**Inguinal white adipose tissue proteome in high-fat diet-induced obese versus chow-fed male C57BL/6J mice (rows 1–172 of 1037)**

Male C57BL/6J mice were fed a 60% high-fat diet from 8 weeks of age to make them obese. Their inguinal subcutaneous fat pads were compared with those of mice kept on standard chow. Whole tissue was analysed by label-free data-independent acquisition mass spectrometry. The study was mainly about brown fat dysfunction and copper handling in obesity, and it highlighted ATP-citrate lyase, the enzyme that supplies cytosolic acetyl-CoA for de novo lipogenesis.

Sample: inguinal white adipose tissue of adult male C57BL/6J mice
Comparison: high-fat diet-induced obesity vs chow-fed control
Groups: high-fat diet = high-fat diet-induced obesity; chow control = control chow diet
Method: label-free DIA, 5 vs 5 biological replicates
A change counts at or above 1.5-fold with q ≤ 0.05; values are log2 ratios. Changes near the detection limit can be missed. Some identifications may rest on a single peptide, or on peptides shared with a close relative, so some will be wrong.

Of 4675 proteins compared, 563 were higher and 474 lower in “high-fat diet” than in “chow control”.

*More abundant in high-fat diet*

| symbol | description | log2 ratio | same direction in | q |
| --- | --- | --- | --- | --- |
| Npr3 | Atrial natriuretic peptide receptor 3 | +3.0 | 5/5 | 0.001 |
| Cystm1 | Cysteine-rich and transmembrane domain-containing protein 1 | +2.7 | 5/5 | 0.005 |
| Ankrd49 | Ankyrin repeat domain-containing protein 49 | +2.6 | 5/5 | 0.01 |
| Ankrd40 | Ankyrin repeat domain-containing protein 40 | +2.5 | 4/4 | 0.03 |
| Optn | Optineurin | +2.4 | 5/5 | 0.005 |
| Tbl1xr1 | F-box-like/WD repeat-containing protein TBL1XR1 | +2.4 | 3/3 | 0.02 |
| Slc6a13 | Sodium- and chloride-dependent GABA transporter 2 | +2.4 | 5/5 | 0.001 |
| Znf185 | Zinc finger protein 185 | +2.3 | 5/5 | 0.02 |
| Sncg | Gamma-synuclein | +2.2 | 5/5 | 0.005 |
| Cgref1 | Cell growth regulator with EF hand domain protein 1 | +2.2 | 4/4 | 0.01 |
| Mal2 | Protein MAL2 | +2.2 | 5/5 | 0.006 |
| Fhl1 | Four and a half LIM domains protein 1 | +2.2 | 5/5 | 0.003 |
| Sparc | SPARC | +2.1 | 5/5 | 0.005 |
| Trip6 | Thyroid receptor-interacting protein 6 | +2.1 | 5/5 | 0.02 |
| Gcsh | Glycine cleavage system H protein, mitochondrial | +2.1 | 5/5 | 0.005 |
| Trim67 | Tripartite motif-containing protein 67 | +2.0 | 5/5 | 0.007 |
| Cd151 | CD151 antigen | +2.0 | 5/5 | 0.01 |
| Gpc1 | Glypican-1 | +2.0 | 5/5 | 0.005 |
| Sp3 | Transcription factor Sp3 | +1.9 | 2/2 | 0.03 |
| Hfe | Hereditary hemochromatosis protein homolog | +1.9 | 5/5 | 0.005 |
| Ccdc91 | Coiled-coil domain-containing protein 91 | +1.9 | 5/5 | 0.005 |
| Retnla | Resistin-like alpha | +1.9 | 5/5 | 0.02 |
| Lgals1 | Galectin-1 | +1.9 | 5/5 | 0.005 |
| Crip2 | Cysteine-rich protein 2 | +1.9 | 5/5 | 0.007 |
| Retn | Resistin | +1.9 | 5/5 | 0.01 |
| Gab1 | GRB2-associated-binding protein 1 | +1.8 | 5/5 | 0.009 |
| Rnd3 | Rho-related GTP-binding protein RhoE | +1.8 | 5/5 | 0.02 |
| Vldlr | Very low-density lipoprotein receptor | +1.8 | 5/5 | 0.003 |
| Rbx1 | E3 ubiquitin-protein ligase RBX1 | +1.8 | 5/5 | 0.005 |
| Q5EBG8 | Uncharacterized protein C1orf50 homolog | +1.8 | 5/5 | 0.009 |
| C1qtnf9 | Complement C1q and tumor necrosis factor-related protein 9 | +1.8 | 5/5 | 0.007 |
| Ablim2 | Actin-binding LIM protein 2 | +1.8 | 5/5 | 0.02 |
| Alcam | CD166 antigen | +1.8 | 5/5 | 0.005 |
| Sod3 | Extracellular superoxide dismutase [Cu-Zn] | +1.7 | 5/5 | 0.01 |
| Tmem45b | Transmembrane protein 45B | +1.7 | 5/5 | 0.001 |
| Nenf | Neudesin | +1.7 | 5/5 | 0.009 |
| Tgfb1i1 | Transforming growth factor beta-1-induced transcript 1 protein | +1.7 | 5/5 | 0.005 |
| Kirrel1 | Kin of IRRE-like protein 1 | +1.7 | 3/3 | 0.02 |
| Atxn7l3b | Ataxin-7-like protein 3B | +1.7 | 3/3 | 0.05 |
| Palmd | Palmdelphin | +1.7 | 5/5 | 0.01 |
| Cd1d1 | Antigen-presenting glycoprotein CD1d1 | +1.7 | 5/5 | 0.003 |
| Fkbp7 | Peptidyl-prolyl cis-trans isomerase FKBP7 | +1.7 | 5/5 | 0.01 |
| Pwp1 | Periodic tryptophan protein 1 homolog | +1.7 | 5/5 | 0.006 |
| Fhit | Bis(5'-adenosyl)-triphosphatase | +1.7 | 5/5 | 0.02 |
| Psmf1 | Proteasome inhibitor PI31 subunit | +1.6 | 5/5 | 0.01 |
| Mbnl1 | Muscleblind-like protein 1 | +1.6 | 5/5 | 0.02 |
| Eppk1 | Epiplakin | +1.6 | 4/4 | 0.01 |
| Ctdspl | CTD small phosphatase-like protein | +1.6 | 4/4 | 0.03 |
| Nol3 | Nucleolar protein 3 | +1.6 | 5/5 | 0.002 |
| Nkiras2 | NF-kappa-B inhibitor-interacting Ras-like protein 2 | +1.6 | 3/3 | 0.03 |
| Nes | Nestin | +1.6 | 5/5 | 0.006 |
| Cd5l | CD5 antigen-like | +1.6 | 5/5 | 0.02 |
| Msrb2 | Methionine-R-sulfoxide reductase B2, mitochondrial | +1.6 | 5/5 | 0.02 |
| Rgcc | Regulator of cell cycle RGCC | +1.6 | 5/5 | 0.02 |
| Nedd1 | Protein NEDD1 | +1.6 | 3/3 | 0.02 |
| Lxn | Latexin | +1.6 | 5/5 | 0.02 |
| Apoa4 | Apolipoprotein A-IV | +1.6 | 5/5 | 0.003 |
| Bag3 | BAG family molecular chaperone regulator 3 | +1.6 | 5/5 | 0.007 |
| Gatad2b | Transcriptional repressor p66-beta | +1.5 | 4/4 | 0.02 |
| Slc36a2 | Proton-coupled amino acid transporter 2 | +1.5 | 5/5 | 0.004 |
| P01630 | Ig kappa chain V-II region 7S34.1 | +1.5 | 5/5 | 0.01 |
| Enah | Protein enabled homolog | +1.5 | 4/4 | 0.01 |
| Col15a1 | Collagen alpha-1(XV) chain | +1.5 | 5/5 | 0.005 |

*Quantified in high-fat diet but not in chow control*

| gene | name | replicates detected |
| --- | --- | --- |
| Mest | Mesoderm-specific transcript protein | 5/5 |
| Lims2 | LIM and senescent cell antigen-like-containing domain protein 2 | 5/5 |
| Jpt2 | Jupiter microtubule associated homolog 2 | 5/5 |
| Chchd5 | Coiled-coil-helix-coiled-coil-helix domain-containing protein 5 | 4/5 |
| Lhfpl2 | LHFPL tetraspan subfamily member 2 protein | 5/5 |
| Scamp5 | Secretory carrier-associated membrane protein 5 | 4/5 |
| Bcat1 | Branched-chain-amino-acid aminotransferase, cytosolic | 4/5 |
| Spry4 | Protein sprouty homolog 4 | 5/5 |
| Gigyf1 | GRB10-interacting GYF protein 1 | 4/5 |
| Gatc | Glutamyl-tRNA(Gln) amidotransferase subunit C, mitochondrial | 4/5 |
| Kank4 | KN motif and ankyrin repeat domain-containing protein 4 | 4/5 |
| Mogat2 | 2-acylglycerol O-acyltransferase 2 | 4/5 |
| Rala | Ras-related protein Ral-A | 4/5 |

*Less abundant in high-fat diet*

| gene | name | log2 ratio | same direction in | q |
| --- | --- | --- | --- | --- |
| Ncoa3 | Nuclear receptor coactivator 3 | -2.3 | 3/3 | 0.01 |
| Cyp2f2 | Cytochrome P450 2F2 | -2.2 | 5/5 | 0.002 |
| Tst | Thiosulfate sulfurtransferase | -2.2 | 5/5 | 0.009 |
| H2bc7/H2bc14/H2bc3/… | Histone H2B type 1-F/J/L | -2.1 | 5/5 | 0.04 |
| Utp3 | Something about silencing protein 10 | -2.0 | 3/3 | 0.007 |
| Kgd4 | Alpha-ketoglutarate dehydrogenase component 4 | -2.0 | 2/2 | 0.01 |
| Men1 | Menin | -1.9 | 2/2 | 0.02 |
| Scly | Selenocysteine lyase | -1.9 | 3/3 | 0.05 |
| Cyp2e1 | Cytochrome P450 2E1 | -1.9 | 5/5 | 0.002 |
| Ass1 | Argininosuccinate synthase | -1.8 | 5/5 | 0.02 |
| Rpl35a | Large ribosomal subunit protein eL33 | -1.8 | 4/4 | 0.005 |
| Acacb | Acetyl-CoA carboxylase 2 | -1.8 | 5/5 | 0.006 |
| Acly | ATP-citrate synthase | -1.8 | 5/5 | 0.002 |
| Cbr2 | Carbonyl reductase [NADPH] 2 | -1.8 | 5/5 | 0.006 |
| Ssrp1 | FACT complex subunit SSRP1 | -1.8 | 5/5 | 0.03 |
| H3-5/H3c1/H3c2/… | Histone H3.3C | -1.8 | 5/5 | 0.002 |
| C8g | Complement component C8 gamma chain | -1.7 | 3/3 | 0.007 |
| Glipr2 | Golgi-associated plant pathogenesis-related protein 1 | -1.7 | 4/4 | 0.007 |
| C8b | Complement component C8 beta chain | -1.7 | 5/5 | 0.003 |
| Thumpd1 | THUMP domain-containing protein 1 | -1.7 | 3/3 | 0.05 |
| Arpc4 | Actin-related protein 2/3 complex subunit 4 | -1.7 | 5/5 | 0.008 |
| Lpcat2 | Lysophosphatidylcholine acyltransferase 2 | -1.6 | 2/2 | 0.03 |
| Eif4a3 | Eukaryotic initiation factor 4A-III | -1.6 | 5/5 | 0.02 |
| Eif2b4 | Translation initiation factor eIF2B subunit delta | -1.6 | 4/4 | 0.01 |
| Stat4 | Signal transducer and activator of transcription 4 | -1.6 | 3/3 | 0.03 |
| Uqcrb | Cytochrome b-c1 complex subunit 7 | -1.6 | 5/5 | 0.006 |
| Serpina1e | Alpha-1-antitrypsin 1-5 | -1.5 | 5/5 | 0.001 |
| Sell | L-selectin | -1.5 | 2/2 | 0.02 |
| Psma2 | Proteasome subunit alpha type-2 | -1.5 | 5/5 | 0.02 |
| Luc7l | Putative RNA-binding protein Luc7-like 1 | -1.5 | 4/4 | 0.01 |
| Pdk1 | [Pyruvate dehydrogenase (acetyl-transferring)] kinase isozyme 1, mitochondrial | -1.5 | 3/3 | 0.009 |
| Cdc40 | Pre-mRNA-processing factor 17 | -1.5 | 2/2 | 0.05 |
| Ndufb3 | NADH dehydrogenase [ubiquinone] 1 beta subcomplex subunit 3 | -1.5 | 5/5 | 0.03 |
| Gng12 | Guanine nucleotide-binding protein G(I)/G(S)/G(O) subunit gamma-12 | -1.5 | 5/5 | 0.005 |
| Rbm15 | RNA-binding protein 15 | -1.5 | 2/2 | 0.03 |
| Myh6 | Myosin-6 | -1.5 | 4/4 | 0.05 |
| Myo1g | Unconventional myosin-Ig | -1.5 | 4/4 | 0.02 |
| H1-4 | Histone H1.4 | -1.5 | 5/5 | 0.04 |
| Hp1bp3 | Heterochromatin protein 1-binding protein 3 | -1.4 | 5/5 | 0.01 |
| Noc4l | Nucleolar complex protein 4 homolog | -1.4 | 2/2 | 0.02 |
| Rcc2 | Protein RCC2 | -1.4 | 5/5 | 0.02 |
| C2 | Complement C2 | -1.4 | 5/5 | 0.02 |
| Isoc2a | Isochorismatase domain-containing protein 2A | -1.4 | 5/5 | 0.02 |
| Fuom | Fucose mutarotase | -1.4 | 4/4 | 0.02 |
| Cmah | Cytidine monophosphate-N-acetylneuraminic acid hydroxylase | -1.4 | 4/4 | 0.02 |
| Ago1 | Protein argonaute-1 | -1.4 | 4/4 | 0.03 |
| Dock2 | Dedicator of cytokinesis protein 2 | -1.4 | 5/5 | 0.01 |
| Ptgr1 | Prostaglandin reductase 1 | -1.4 | 4/4 | 0.04 |
| Fdxr | NADPH:adrenodoxin oxidoreductase, mitochondrial | -1.4 | 2/2 | 0.02 |
| Pip4k2b | Phosphatidylinositol 5-phosphate 4-kinase type-2 beta | -1.4 | 4/4 | 0.02 |
| Eci1 | Enoyl-CoA delta isomerase 1, mitochondrial | -1.4 | 5/5 | 0.03 |
| IntS13 | Integrator complex subunit 13 | -1.4 | 4/4 | 0.04 |
| Aldh1b1 | Aldehyde dehydrogenase X, mitochondrial | -1.4 | 4/4 | 0.02 |
| Aqr | RNA helicase aquarius | -1.4 | 5/5 | 0.03 |
| Ifit1 | Antiviral innate immune response effector IFIT1 | -1.4 | 3/3 | 0.03 |
| Prkg1 | cGMP-dependent protein kinase 1 | -1.4 | 3/3 | 0.02 |
| H1-5 | Histone H1.5 | -1.4 | 5/5 | 0.01 |
| Endog | Endonuclease G, mitochondrial | -1.4 | 3/3 | 0.01 |
| Washc1 | WASH complex subunit 1 | -1.4 | 3/3 | 0.02 |
| Col14a1 | Collagen alpha-1(XIV) chain | -1.3 | 5/5 | 0.006 |
| Ndufa3 | NADH dehydrogenase [ubiquinone] 1 alpha subcomplex subunit 3 | -1.3 | 5/5 | 0.05 |
| Gtpbp4 | GTP-binding protein 4 | -1.3 | 5/5 | 0.02 |
| Npl | N-acetylneuraminate lyase | -1.3 | 5/5 | 0.007 |

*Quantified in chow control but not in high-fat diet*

| symbol | protein | replicates detected |
| --- | --- | --- |
| Anp32b | Acidic leucine-rich nuclear phosphoprotein 32 family member B | 5/5 |
| Popdc3 | Popeye domain-containing protein 3 | 4/5 |
| Aldh3a1 | Aldehyde dehydrogenase, dimeric NADP-preferring | 4/5 |
| Kdm2a | Lysine-specific demethylase 2A | 4/5 |
| Nat8l | N-acetylaspartate synthetase | 4/5 |
| Pecr | Peroxisomal trans-2-enoyl-CoA reductase | 5/5 |
| Gfra2 | GDNF family receptor alpha-2 | 4/5 |
| Mcat | Malonyl-CoA-acyl carrier protein transacylase, mitochondrial | 4/5 |
| Iba57 | Iron-sulfur cluster assembly factor IBA57, mitochondrial | 5/5 |
| Hck | Tyrosine-protein kinase HCK | 4/5 |
| Mpo | Myeloperoxidase | 4/5 |
| Sema4b | Semaphorin-4B | 5/5 |
| Surf6 | Surfeit locus protein 6 | 5/5 |
| Wdr33 | pre-mRNA 3' end processing protein WDR33 | 5/5 |
| Tbl3 | Transducin beta-like protein 3 | 5/5 |
| Traf6 | TNF receptor-associated factor 6 | 5/5 |
| Dmac2l | ATP synthase subunit s, mitochondrial | 4/5 |
| Dclk1 | Serine/threonine-protein kinase DCLK1 | 4/5 |
| Nsun6 | tRNA (cytosine(72)-C(5))-methyltransferase NSUN6 | 4/5 |
| Myd88 | Myeloid differentiation primary response protein MyD88 | 4/5 |
| Thyn1 | Thymocyte nuclear protein 1 | 5/5 |
| Ints4 | Integrator complex subunit 4 | 4/5 |
| Vrk3 | Serine/threonine-protein kinase VRK3 | 4/5 |
| Mrpl49 | Large ribosomal subunit protein mL49 | 4/5 |
| Utp15 | U3 small nucleolar RNA-associated protein 15 homolog | 5/5 |
| Abcg1 | ATP-binding cassette sub-family G member 1 | 4/5 |
| Ndufb6 | NADH dehydrogenase [ubiquinone] 1 beta subcomplex subunit 6 | 4/5 |
| Rps14 | Small ribosomal subunit protein uS11 | 4/5 |
| Kmo | Kynurenine 3-monooxygenase | 4/5 |
| Rpp30 | Ribonuclease P protein subunit p30 | 5/5 |
| Khnyn | Protein KHNYN | 5/5 |
| Rexo4 | RNA exonuclease 4 | 4/5 |
| Mib1 | E3 ubiquitin-protein ligase MIB1 | 4/5 |

Several markers of expanding white fat are higher in obese mice: the natriuretic peptide clearance receptor Npr3 (8.2-fold), resistin and resistin-like alpha. Mest was detected only in the obese group. ATP-citrate lyase, which supplies acetyl-CoA for de novo lipogenesis, and acetyl-CoA carboxylase 2 are both about 3.4-fold lower. N-acetylaspartate synthetase (Nat8l) was detected only in chow-fed fat, fitting suppressed lipogenesis under dietary fat excess. Histones are lower overall, which may partly reflect adipocyte enlargement and shifts in cell composition rather than changes within cells.